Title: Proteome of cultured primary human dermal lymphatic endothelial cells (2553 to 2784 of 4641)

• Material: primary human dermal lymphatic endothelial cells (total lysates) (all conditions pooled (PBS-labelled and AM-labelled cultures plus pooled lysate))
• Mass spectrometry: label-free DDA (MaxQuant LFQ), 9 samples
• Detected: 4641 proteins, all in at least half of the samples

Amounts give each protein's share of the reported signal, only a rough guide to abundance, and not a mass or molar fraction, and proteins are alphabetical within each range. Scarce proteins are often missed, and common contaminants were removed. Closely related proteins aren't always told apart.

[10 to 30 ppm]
gene	protein
AACS	Acetoacetyl-CoA synthetase
AAMDC	Mth938 domain-containing protein
AARS2	Alanine--tRNA ligase, mitochondrial
ABI3	ABI gene family member 3
ABLIM3	Actin-binding LIM protein 3
ACADS	Short-chain specific acyl-CoA dehydrogenase, mitochondrial
ACAP2	Arf-GAP with coiled-coil, ANK repeat and PH domain-containing protein 2
ACE	Angiotensin-converting enzyme
ACOT13	Acyl-coenzyme A thioesterase 13
ACOT8	Acyl-coenzyme A thioesterase 8
ACOX3	Peroxisomal acyl-coenzyme A oxidase 3
ACTR1B	Beta-centractin
ADAMTS4	A disintegrin and metalloproteinase with thrombospondin motifs 4
AGL	Glycogen debranching enzyme
AGO2	Protein argonaute-2
AGPAT5	1-acyl-sn-glycerol-3-phosphate acyltransferase epsilon
AKAP13	A-kinase anchor protein 13
AKAP8L	A-kinase anchor protein 8-like
ALG1	Chitobiosyldiphosphodolichol beta-mannosyltransferase
ALG2	Alpha-1,3/1,6-mannosyltransferase ALG2
AMPD2	AMP deaminase 2
ANKS1A	Ankyrin repeat and SAM domain-containing protein 1A
APOO	MICOS complex subunit MIC26
ARHGEF12	Rho guanine nucleotide exchange factor 12
ARVCF	Splicing regulator ARVCF
ATG7	Ubiquitin-like modifier-activating enzyme ATG7
ATP5PF	ATP synthase peripheral stalk subunit F6, mitochondrial
BACC1	BPTF-associated chromatin complex component 1
BAG5	BAG family molecular chaperone regulator 5
BAZ1B	Tyrosine-protein kinase BAZ1B
BCL10	B-cell lymphoma/leukemia 10
BCS1L	Mitochondrial chaperone BCS1
BECN1	Beclin-1
BMS1	Ribosome biogenesis protein BMS1 homolog
BRIX1	Ribosome biogenesis protein BRX1 homolog
CAMK2G	Calcium/calmodulin-dependent protein kinase type II subunit gamma
CASP6	Caspase-6
CBL	E3 ubiquitin-protein ligase CBL
CCDC25	Coiled-coil domain-containing protein 25
CCNY	Cyclin-Y
CDK5	Cyclin-dependent kinase 5
CDK9	Cyclin-dependent kinase 9
CDPF1	Cysteine-rich DPF motif domain-containing protein 1
CEBPZ	CCAAT/enhancer-binding protein zeta
CERT1	Ceramide transfer protein
CFAP20	Cilia- and flagella-associated protein 20
CHERP	Calcium homeostasis endoplasmic reticulum protein
CHORDC1	Cysteine and histidine-rich domain-containing protein 1
CNOT7	CCR4-NOT transcription complex subunit 7
COMMD1	COMM domain-containing protein 1
COPG2	Coatomer subunit gamma-2
COX5A	Cytochrome c oxidase subunit 5A, mitochondrial
COX7A2L	Cytochrome c oxidase subunit 7A2-like, mitochondrial
CPSF2	Cleavage and polyadenylation specificity factor subunit 2
CRAT	Carnitine O-acetyltransferase
CRYZL1	Quinone oxidoreductase-like protein 1
CSNK1A1/CSNK1A1L	Casein kinase I isoform alpha
CSRP2	Cysteine and glycine-rich protein 2
CSTF3	Cleavage stimulation factor subunit 3
DAG1	Dystroglycan 1
DARS2	Aspartate--tRNA ligase, mitochondrial
DCTN6	Dynactin subunit 6
DCUN1D1	DCN1-like protein 1
DERL2	Derlin-2
DHX16	Pre-mRNA-splicing factor ATP-dependent RNA helicase DHX16
DHX30	ATP-dependent RNA helicase DHX30
DLG1	Disks large homolog 1
DNAJA3	DnaJ homolog subfamily A member 3, mitochondrial
DNAJB12	DnaJ homolog subfamily B member 12
DNAJB6	DnaJ homolog subfamily B member 6
DNAJC11	DnaJ homolog subfamily C member 11
DNAJC17	DnaJ homolog subfamily C member 17
DNTTIP2	Deoxynucleotidyltransferase terminal-interacting protein 2
EBP	3-beta-hydroxysteroid-Delta(8),Delta(7)-isomerase
EDC3	Enhancer of mRNA-decapping protein 3
ELAC2	Zinc phosphodiesterase ELAC protein 2
EPS8	Epidermal growth factor receptor kinase substrate 8
ESAM	Endothelial cell-selective adhesion molecule
FAH	Fumarylacetoacetase
FAHD2A/FAHD2B	Oxaloacetate tautomerase FAHD2A, mitochondrial
FKBP14	Peptidyl-prolyl cis-trans isomerase FKBP14
FNDC3A	Fibronectin type-III domain-containing protein 3A
FRMD8	FERM domain-containing protein 8
GLCE	D-glucuronyl C5-epimerase
GLTP	Glycolipid transfer protein
GNL3	Guanine nucleotide-binding protein-like 3
GOPC	Golgi-associated PDZ and coiled-coil motif-containing protein
GOSR2	Golgi SNAP receptor complex member 2
GRWD1	Glutamate-rich WD repeat-containing protein 1
GSK3A	Glycogen synthase kinase-3 alpha
GYS1	Glycogen [starch] synthase, muscle
HACD2	Very-long-chain (3R)-3-hydroxyacyl-CoA dehydratase 2
HAT1	Histone acetyltransferase type B catalytic subunit
HEATR1	HEAT repeat-containing protein 1
HTATIP2	Protein HTATIP2
IAH1	Isoamyl acetate-hydrolyzing esterase 1 homolog
IPO8	Importin-8
ISOC1	Isochorismatase domain-containing protein 1
ITGA1	Integrin alpha-1
IWS1	Protein IWS1 homolog
JAG1	Protein jagged-1
KCMF1	E3 ubiquitin-protein ligase KCMF1
LAMB2	Laminin subunit beta-2
LAMC2	Laminin subunit gamma-2
LAMTOR1	Ragulator complex protein LAMTOR1
LAMTOR3	Ragulator complex protein LAMTOR3
LARP4B	La-related protein 4B
LAS1L	Ribosomal biogenesis protein LAS1L
LGALS9	Galectin-9
LTBP1	Latent-transforming growth factor beta-binding protein 1
MAPK14	Mitogen-activated protein kinase 14
MFAP1	Microfibrillar-associated protein 1
MFF	Mitochondrial fission factor
MIA2	Melanoma inhibitory activity protein 2
MMAB	Corrinoid adenosyltransferase MMAB
MMUT	Methylmalonyl-CoA mutase, mitochondrial
MOB3A	MOB kinase activator 3A
MPDZ	Multiple PDZ domain protein
MPI	Mannose-6-phosphate isomerase
MPP1	55 kDa erythrocyte membrane protein
MPZL1	Myelin protein zero-like protein 1
MRPL14	Large ribosomal subunit protein uL14m
MRPL17	Large ribosomal subunit protein bL17m
MRPL2	Large ribosomal subunit protein uL2m
MRPL21	Large ribosomal subunit protein bL21m
MRPL3	Large ribosomal subunit protein uL3m
MRPL46	Large ribosomal subunit protein mL46
MRPL58	Large ribosomal subunit protein mL62
MRRF	Ribosome-recycling factor, mitochondrial
MSH6	DNA mismatch repair protein Msh6
MT-CO3	Cytochrome c oxidase subunit 3
NCAPG	Condensin complex subunit 3
NCOA5	Nuclear receptor coactivator 5
NDUFA2	NADH dehydrogenase [ubiquinone] 1 alpha subcomplex subunit 2
NDUFA5	NADH dehydrogenase [ubiquinone] 1 alpha subcomplex subunit 5
NIFK	MKI67 FHA domain-interacting nucleolar phosphoprotein
NMD3	60S ribosomal export protein NMD3
NOC2L	Nucleolar complex protein 2 homolog
NOL6	Nucleolar protein 6
NOP9	Nucleolar protein 9
NT5C2	Cytosolic purine 5'-nucleotidase
NTN4	Netrin-4
NUBP1	Cytosolic Fe-S cluster assembly factor NUBP1
NUBP2	Cytosolic Fe-S cluster assembly factor NUBP2
NUDCD2	NudC domain-containing protein 2
NUDT2	Bis(5'-nucleosyl)-tetraphosphatase [asymmetrical]
NUP35	Nucleoporin NUP35
NUP43	Nucleoporin Nup43
OAS3	2'-5'-oligoadenylate synthase 3
OGFR	Opioid growth factor receptor
OGT	UDP-N-acetylglucosamine--peptide N-acetylglucosaminyltransferase 110 kDa subunit
OVCA2	Esterase OVCA2
PAF1	RNA polymerase II-associated factor 1 homolog
PALS2	Protein PALS2
PAPOLA	Poly(A) polymerase alpha
PC	Pyruvate carboxylase, mitochondrial
PES1	Pescadillo homolog
PEX11B	Peroxisomal membrane protein 11B
PEX14	Peroxisomal membrane protein PEX14
PGLS	6-phosphogluconolactonase
PHLDB1	Pleckstrin homology-like domain family B member 1
PIGS	GPI-anchor transamidase component PIGS
PLCG2	1-phosphatidylinositol 4,5-bisphosphate phosphodiesterase gamma-2
POGLUT1	Protein O-glucosyltransferase 1
PPFIA1	Liprin-alpha-1
PPP1R10	Serine/threonine-protein phosphatase 1 regulatory subunit 10
PPP4C	Serine/threonine-protein phosphatase 4 catalytic subunit
PREX1	Phosphatidylinositol 3,4,5-trisphosphate-dependent Rac exchanger 1 protein
PRPSAP2	Phosphoribosyl pyrophosphate synthase-associated protein 2
PRRC2A	Protein PRRC2A
PRSS23	Serine protease 23
PTPRK	Receptor-type tyrosine-protein phosphatase kappa
PUS1	Pseudouridylate synthase 1 homolog
PXK	PX domain-containing protein kinase-like protein
RBFOX1	RNA binding protein fox-1 homolog 1
RBM15	RNA-binding protein 15
RBP1	Retinol-binding protein 1
RELCH	RAB11-binding protein RELCH
RFC4	Replication factor C subunit 4
RILPL1	RILP-like protein 1
RPA3	Replication protein A 14 kDa subunit
RRM2B	Ribonucleoside-diphosphate reductase subunit M2 B
RTF1	RNA polymerase-associated protein RTF1 homolog
S100A8	Protein S100-A8
SCAMP2	Secretory carrier-associated membrane protein 2
SCPEP1	Retinoid-inducible serine carboxypeptidase
SEMA6B	Semaphorin-6B
SH3BP4	SH3 domain-binding protein 4
SH3D19	SH3 domain-containing protein 19
SHTN1	Shootin-1
SIPA1	Signal-induced proliferation-associated protein 1
SIRT2	NAD-dependent protein deacetylase sirtuin-2
SLC12A4	Solute carrier family 12 member 4
SLC1A5	Neutral amino acid transporter B(0)
SLC25A4	ADP/ATP translocase 1
SLC33A1	Acetyl-coenzyme A transporter 1
SLTM	SAFB-like transcription modulator
SMPD1	Sphingomyelin phosphodiesterase
STK38	Serine/threonine-protein kinase 38
STX5	Syntaxin-5
SUN1	SUN domain-containing protein 1
SYTL4	Synaptotagmin-like protein 4
TBL2	Transducin beta-like protein 2
TCIRG1	V-type proton ATPase 116 kDa subunit a 3
TGFB1	Transforming growth factor beta-1 proprotein
TGOLN2	Trans-Golgi network integral membrane protein 2
THEM6	Protein THEM6
THOC2	THO complex subunit 2
THOC3	THO complex subunit 3
THUMPD1	THUMP domain-containing protein 1
TIA1	Cytotoxic granule associated RNA binding protein TIA1
TMED1	Transmembrane emp24 domain-containing protein 1
TNFAIP2	Tumor necrosis factor alpha-induced protein 2
TRMT1	tRNA (guanine(26)-N(2))-dimethyltransferase
TRNT1	CCA tRNA nucleotidyltransferase 1, mitochondrial
UBA5	Ubiquitin-like modifier-activating enzyme 5
UBE4A	Ubiquitin conjugation factor E4 A
UBE4B	Ubiquitin conjugation factor E4 B
UBFD1	Ubiquitin domain-containing protein UBFD1
USP24	Ubiquitin carboxyl-terminal hydrolase 24
VCPIP1	Deubiquitinating protein VCPIP1
VMP1	Vacuole membrane protein 1
VPS25	Vacuolar protein-sorting-associated protein 25
VPS45	Vacuolar protein sorting-associated protein 45
VRK1	Serine/threonine-protein kinase VRK1
VTI1B	Vesicle transport through interaction with t-SNAREs homolog 1B
WDR18	WD repeat-containing protein 18
WTAP	Pre-mRNA-splicing regulator WTAP
XRN1	5'-3' exoribonuclease 1
YME1L1	ATP-dependent zinc metalloprotease YME1L1
YTHDF2	YTH domain-containing family protein 2
ZNF638	Zinc finger protein 638